# Zea mays rf2c – Aldehyde dehydrogenase3 [Q8S532]

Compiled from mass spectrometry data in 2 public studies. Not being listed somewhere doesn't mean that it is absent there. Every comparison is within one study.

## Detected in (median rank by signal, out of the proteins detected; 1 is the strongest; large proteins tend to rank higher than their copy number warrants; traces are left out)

* root	no. 520 of 3100 (2 studies, 460 to 580)
* leaf	no. 610 of 1500 (1 study)

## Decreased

* leaves of popcorn maize seedlings of the osmotic-tolerant inbred line 1824-2 | PEG osmotic stress vs control in tolerant line | 2.9-fold (n=3)
* leaves of popcorn maize seedlings of the osmotic-sensitive inbred line 1877-3 | PEG osmotic stress vs control in sensitive line | 3.4-fold (n=3)